**IGFBP4 (Insulin-like growth factor-binding protein 4), Bos taurus**

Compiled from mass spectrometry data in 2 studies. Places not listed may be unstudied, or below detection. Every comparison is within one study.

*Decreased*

- TNFα/IL-6/sIL-6R cytokines vs untreated, in culture medium of knee articular cartilage explants from 1-2-week-old calves: 11-fold (n=3)
- injury plus cytokines vs untreated, in culture medium of knee articular cartilage explants from 1-2-week-old calves: 12-fold (n=3)
- dexamethasone vs untreated, in culture medium of knee articular cartilage explants from 1-2-week-old calves: 79-fold (n=3)
- dexamethasone vs none, both with cytokines, in culture medium of knee articular cartilage explants from 1-2-week-old calves: 8-fold (n=3)
- dexamethasone vs none, both after mechanical injury, in culture medium of knee articular cartilage explants from 1-2-week-old calves: 59-fold (n=3)
- heat inactivation after EV depletion vs no heat inactivation, in small extracellular vesicles isolated by ultracentrifugation from foetal bovine serum: 2.6-fold (n=3)
- heat inactivation after EV depletion vs heat inactivation before EV depletion, in small extracellular vesicles isolated by ultracentrifugation from foetal bovine serum: 3.1-fold (n=3)